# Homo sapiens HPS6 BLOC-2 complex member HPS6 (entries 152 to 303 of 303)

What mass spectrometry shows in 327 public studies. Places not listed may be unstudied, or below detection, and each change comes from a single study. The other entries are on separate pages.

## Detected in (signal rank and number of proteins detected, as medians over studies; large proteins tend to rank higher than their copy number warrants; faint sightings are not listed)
• SW620 cells | rank 4300 of 7300 (2 studies, 3900 to 4600)
• kidney endothelial cells | rank 4600 of 8500 (1 study)
• 22Rv1 cells | rank 4000 of 6300 (2 studies, 3700 to 4300)
• A549-ACE2 cells (Homo sapiens with Severe acute respiratory syndrome-related coronavirus) | rank 3800 of 5700 (1 study)
• H441 cells | rank 4400 of 7700 (2 studies, 4100 to 4800)
• H1299 cells | rank 4400 of 7500 (2 studies, 3800 to 4900)
• Jurkat cells | rank 4400 of 7600 (4 studies, 3400 to 4700)
• THP-1 cells | rank 3900 of 6100 (6 studies, 2600 to 4300)
• cultured breast cell line | rank 4200 of 6900 (1 study)
• brain endothelial cells | rank 4700 of 8500 (1 study)
• A549-ACE2 cells (Homo sapiens with Severe acute respiratory syndrome coronavirus 2) | rank 3800 of 5700 (1 study)
• kidney tubulointerstitium | rank 4200 of 6800 (1 study)
• cancer cell lines | rank 4300 of 6900 (2 studies, 3900 to 4600)
• Hep3B2.1-7 cells | rank 4200 of 6600 (1 study)
• aortic endothelial cells | rank 4800 of 8600 (1 study)
• blood outgrowth endothelial cells | rank 4700 of 8300 (1 study)
• cardiac endothelial cells | rank 4700 of 8400 (1 study)
• KG-1 cells | rank 4000 of 6000 (1 study)
• placenta barrier model | rank 4300 of 7000 (1 study)
• kidney cortex | rank 4100 of 6200 (1 study)
• CD4+ T cells | rank 4500 of 7700 (2 studies, 4200 to 4900)
• A431 cells | rank 4600 of 8000 (2 studies, 4400 to 4800)
• iPSC-derived astrocytes | rank 4300 of 6900 (3 studies, 4200 to 4800)
• colon organoids | rank 4500 of 7500 (1 study)
• skin fibroblasts | rank 4400 of 7300 (2 studies, 3800 to 5100)
• Mono-Mac-6 cells | rank 4000 of 6000 (1 study)
• MD55A3 cells | rank 4600 of 7700 (1 study)
• embryonic stem cells | rank 4900 of 9000 (3 studies, 4700 to 6000)
• SKM-1 cells | rank 4000 of 6000 (1 study)
• MEL202 R625G-DEG cells | rank 4700 of 7900 (1 study)
• Ramos cells | rank 4300 of 6700 (2 studies, 3900 to 4600)
• liver endothelial cells | rank 4800 of 8400 (1 study)
• MCF7 and T47D cells | rank 4500 of 7400 (1 study)
• iPSC-derived cardiomyocytes | rank 5500 of 11000 (1 study)
• patient-derived tumoroids | rank 4300 of 6600 (1 study)
• enteroids | rank 4200 of 6300 (1 study)
• ovarian clear cell carcinoma cells | rank 4100 of 6100 (1 study)
• SIG-M5 cells | rank 4100 of 5800 (1 study)
• ML-2 cells | rank 4100 of 5800 (1 study)
• LNCaP AI cells | rank 4400 of 6700 (1 study)
• Calu-3 cells (Homo sapiens with Severe acute respiratory syndrome coronavirus 2) | rank 4600 of 7400 (2 studies, 4000 to 5200)
• KM12C cells | rank 4400 of 6800 (1 study)
• cancer-associated fibroblasts | rank 4400 of 6700 (2 studies, 4000 to 4700)
• K562 cells | rank 4800 of 8100 (5 studies, 3500 to 5700)
• KM12 cells | rank 4400 of 6700 (1 study)
• SK-MEL-2 cells | rank 4300 of 6600 (1 study)
• colorectal cancer organoids | rank 4200 of 6200 (1 study)
• Huh7 cells | rank 4600 of 7500 (6 studies, 3800 to 5600)
• JJN-3 cells | rank 4900 of 8400 (1 study)
• bone marrow mesenchymal stem cells | rank 4500 of 7100 (1 study)
• SW480 cells | rank 4600 of 7400 (6 studies, 3200 to 5000)
• MM6 cells | rank 4100 of 5900 (1 study)
• HFFF2 cells | rank 4400 of 6700 (1 study)
• NCI-H1975 cells | rank 4800 of 7900 (1 study)
• transplanted colon organoids | rank 4500 of 6700 (1 study)
• LP-1 cells | rank 4900 of 8100 (1 study)
• U2OS cells | rank 5100 of 8700 (3 studies, 4200 to 5600)
• HepG2 cells | rank 4900 of 8200 (8 studies, middle half 2400 to 5200)
• leukemic stem/progenitor cells | rank 4800 of 7800 (1 study)
• iPSC-derived retinal pigment epithelium | rank 4800 of 7600 (1 study)
• cervical squamous cell carcinoma cells | rank 4400 of 6300 (1 study)
• HEK293 Flp-In cells | rank 5100 of 8400 (1 study)
• NCI-H929 cells | rank 5100 of 8500 (1 study)
• lung | rank 5400 of 9800 (2 studies, 3900 to 7000)
• RCC4 cells | rank 4400 of 6300 (1 study)
• fibroblasts (Homo sapiens with Murine respirovirus) | rank 4700 of 7300 (1 study)
• SEM cells | rank 5000 of 8100 (1 study)
• MFM223 and MDA-MB-231 cells | rank 4600 of 6900 (1 study)
• T-REx-293 cells | rank 5300 of 8900 (1 study)
• KM12SM cells | rank 4600 of 6700 (1 study)
• HUVEC | rank 5100 of 8500 (3 studies, 4200 to 5200)
• mobilized peripheral blood CD34+ cells | rank 5100 of 8300 (1 study)
• BLM cells | rank 4900 of 7700 (1 study)
• LPS141 cells | rank 4600 of 6600 (1 study)
• SK-MEL-147 cells | rank 5000 of 8000 (1 study)
• mammary xenograft tumor (Homo sapiens with Mus musculus) | rank 5100 of 8100 (1 study)
• 293T cells | rank 4900 of 7600 (1 study)
• 293T cells (Homo sapiens with Severe acute respiratory syndrome coronavirus 2) | rank 4900 of 7600 (1 study)
• pancreatic neuroendocrine neoplasm | rank 4700 of 7000 (1 study)
• exocrine pancreas | rank 4700 of 6700 (1 study)
• fibroblasts | rank 4900 of 7500 (2 studies, 4600 to 5200)
• A375 cells | rank 5100 of 8000 (3 studies, 2300 to 5200)
• medulloblastoma | rank 5000 of 7700 (2 studies, 4900 to 5200)
• Huh7 cells (Homo sapiens with Severe acute respiratory syndrome coronavirus 2) | rank 5000 of 7600 (1 study)
• giant cell tumor of bone cells | rank 4800 of 7000 (1 study)
• osteoblasts | rank 4800 of 7100 (1 study)
• medulloblastoma tumor | rank 5300 of 8300 (1 study)
• NCI-H2030 cells | rank 5100 of 7900 (1 study)
• SNU-C5 cells (Homo sapiens with Escherichia coli) | rank 5600 of 9100 (1 study)
• KYSE-270 cells | rank 5400 of 8300 (1 study)
• SNU-C5 cells | rank 5300 of 8000 (1 study)
• BE(2)-C cells | rank 5100 of 7400 (1 study)
• induced neurons | rank 5200 of 7600 (3 studies, 3600 to 6100)
• head and neck squamous cell carcinoma tumor | rank 5900 of 9200 (1 study)
• TT cells | rank 5600 of 8100 (1 study)
• iPSC-derived neural cells | rank 5700 of 8300 (1 study)
• endothelial colony forming cells | rank 5800 of 8300 (1 study)

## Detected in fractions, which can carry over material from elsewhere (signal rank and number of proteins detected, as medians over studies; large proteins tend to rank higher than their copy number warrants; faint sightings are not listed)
• A549 cells, late endosomes (Homo sapiens with Influenza A virus) | rank 1800 of 7200 (1 study)

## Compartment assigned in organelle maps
• cytosol | NCI-H1568 cells, NCI-H2009 cells, NCI-H727 cells, HEK293 cells, SGBS adipocytes, SGBS preadipocytes, iNeurons
• cytosol, including cytoskeleton | HCC827 cells, MCF7 cells

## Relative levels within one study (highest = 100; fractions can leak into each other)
• Kupffer cells 100, liver sinusoidal endothelial cells 87, hepatic stellate cells 47, hepatocytes 5
• CAL-33 cells 100, SK-N-AS cells 74, HEK293T cells 56, Jurkat cells 37
• HPAC cells 100, PANC-1 cells 68, Panc 10.05 cells 42, MIA PaCa-2 cells 27, down to AsPC-1 cells 11
• PH5CM-LTb1 cells 100, PH5CH-LTm cells 95, PH5CH cells 79, HuH-1 cells 76, down to Huh7 cells 23
• fractions of HEK293T cells: whole 100, microsomes 93, SEC61b-positive ER membrane vesicles 54

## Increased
• human A549 cells | PR8 virus with NS1 F103/M106 infection vs mock | 3.5-fold (n=6)
• adrenal gland tissue from children | adrenocortical tumour vs normal adrenal tissue | 1.5-fold (n=32)
• mitochondria isolated from human HEK293 cells | MG132 vs untreated, in wild type | 1.8-fold (n=3)
• human HEK293T cells | ATP5PD knockout vs wild type | 1.6-fold (n=3)
• human iPSC-derived cardiomyocytes | day 60 vs day 5 of maturation, cTnC D65A mutant | 3-fold (n=3)
• human LM3 hepatocellular carcinoma cells | MALAT1 knockdown vs negative control | quantified only in MALAT1 knockdown (n=3)

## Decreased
• human oocytes and preimplantation embryos from clinically discarded material | 2-cell embryo vs germinal vesicle oocyte | 47-fold (n=2)
• primary B cells isolated from human peripheral blood and cultured | EBV infection (2 days) vs uninfected | 1.3-fold (n=3)
• primary B cells isolated from human peripheral blood and cultured | EBV infection (4 days) vs uninfected | 1.4-fold (n=3)
• primary B cells isolated from human peripheral blood and cultured | EBV infection (7 days) vs uninfected | 1.5-fold (n=3)
• 10-week cortical organoids differentiated from human induced pluripotent stem cells vs human induced pluripotent stem cells (UCLiOO017-A-1 line) | cortical organoids (IDMA medium) vs undifferentiated iPSCs | quantified only in iPSC (n=3)
• human cultured cell line | 17-AAG vs DMSO, in CHIP knockout cells | quantified only in KO DMSO (n=3)
• microdissected parenchymal regions of pancreas from pancreatic ductal adenocarcinoma patients | neoplastic parenchyma vs histologically healthy acinar parenchyma | 2.7-fold (n=9)
• human HEK293T cells | chronic heat stress 39 °C for 1 day vs 37 °C, Hsp90α knockout | 1.7-fold (n=3)
• human HEK293T cells | NDUFB10 knockout vs wild type | 2.3-fold (n=3)
• human HFF-1 foreskin fibroblasts | HCMV infection (48 h) vs mock, in ZAP knockout cells | 1.9-fold (n=4)
• proliferative early-passage human IMR90 lung fibroblasts | DMAG-17 (3 days) vs untreated | 3.5-fold (n=3)
• human induced pluripotent stem cells 201B7 vs human dermal fibroblasts HDF1388 in culture | iPSC 201B7 vs parental dermal fibroblasts | 2.6-fold (n=3)
• human KOLF2.1J iPSCs differentiated into neurons in culture | day 7 of neuronal differentiation vs undifferentiated iPSCs | 1.7-fold (n=5)
• human KOLF2.1J iPSCs differentiated into neurons in culture | day 10 of neuronal differentiation vs undifferentiated iPSCs | 2-fold (n=5)
• human KOLF2.1J iPSCs differentiated into neurons in culture | day 14 of neuronal differentiation vs undifferentiated iPSCs | 2.4-fold (n=5)
• human KOLF2.1J iPSCs differentiated into neurons in culture | day 21 of neuronal differentiation vs undifferentiated iPSCs | 2.3-fold (n=5)
• human KOLF2.1J iPSCs differentiated into neurons in culture | day 28 of neuronal differentiation vs undifferentiated iPSCs | 2.2-fold (n=5)
• human iPSC-derived (KOLF2.1J) neurons differentiated for 21 days | HSV-1 (MOI 0.1, 5 days) vs mock infection | 2-fold (n=3)
• human iPSC-derived (KOLF2.1J) neurons differentiated for 21 days | HSV-1 (MOI 1, 5 days) vs mock infection | 1.8-fold (n=3)
• human K029A melanoma cells | chronic BRAF-inhibitor resistant vs parental, both DMSO-treated | 1.6-fold (n=3)
• human LNCaP cells | compound T (48 h) vs DMSO | 2-fold (n=3)
• human MCF7 breast cancer cells | tamoxifen-resistant (TAMR) vs parental, both serum-starved and unstimulated | 1.6-fold (n=3)
• human NCI-H1944 lung adenocarcinoma cells | IFN-γ (24 h) vs no IFN-γ, both with negative control siRNA | 1.4-fold (n=3)
• human NCI-H1944 lung adenocarcinoma cells | IFN-γ (48 h) vs no IFN-γ, both with negative control siRNA | 1.4-fold (n=3)
• human NCI-H1944 lung adenocarcinoma cells | IFN-γ (24 h) vs no IFN-γ, both with PTP4A1 siRNA | 1.4-fold (n=3)
• human PC3 cells | compound T (48 h) vs DMSO | 2.2-fold (n=3)
• human SKOV3-IP1 ovarian cancer cells | 500 nM decitabine vs untreated | 5-fold (n=3)
• PMA-differentiated human THP-1 macrophages | MVA infection with cytosine arabinoside (12 h) vs mock-infected (12 h) | 1.3-fold (n=2)

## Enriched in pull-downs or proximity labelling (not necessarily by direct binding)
• streptavidin pull-downs of mitochondrial fractions from human cultured cells expressing TurboID (BF) fusions | NDUFA9 pull-down vs mitochondrial-targeted control, empty vector, DMSO | 2.4-fold (n=3)
• anti-FLAG pull-downs from human HEK293T cells | FLAG-GABARAPL1 pull-down vs control | quantified only in GABARAPL1 WT (n=2)
• anti-GFP pull-downs from human HEK293T cells transiently expressing GFP-fusion proteins | GFP-TRIB3 N-terminal deletion pull-down vs GFP alone | 7.8-fold (n=3)
• anti-HA pull-downs from human HT29 colorectal cancer cells with doxycycline-induced transgene | POU5F1B-HA pull-down vs GFP control | 2.4-fold (n=3)

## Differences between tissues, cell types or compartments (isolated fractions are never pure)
• Homo sapiens A549 cells | late vs early endosomes, infected without amphotericin B | 1.8-fold higher (n=3)
• Homo sapiens CD4+ T cells | nucleus vs cytosol, resting cells | 2.4-fold lower (n=3)
• Homo sapiens | foreskin fibroblasts vs HS980 embryonic stem cells | 1.4-fold higher (n=3)
• Homo sapiens HEK293F cells | nuclear fraction vs cytoplasmic fraction | 1.6-fold lower (n=4)
• Homo sapiens | HepG2 cells vs PH5CH hepatocytes | 1.8-fold lower (n=3)
• Homo sapiens | hiPS cells vs HEK293 cells, both carrying inducible KRAB-dCas9 | 17-fold lower (n=3)
• Homo sapiens | liver sinusoidal endothelial cells vs hepatocytes | 16-fold higher (n=3)
• human neural stem cells | nucleus vs whole cell input | 1.6-fold lower (n=4)
• human neural stem cells | nucleus vs cytosol | 1.9-fold lower (n=4)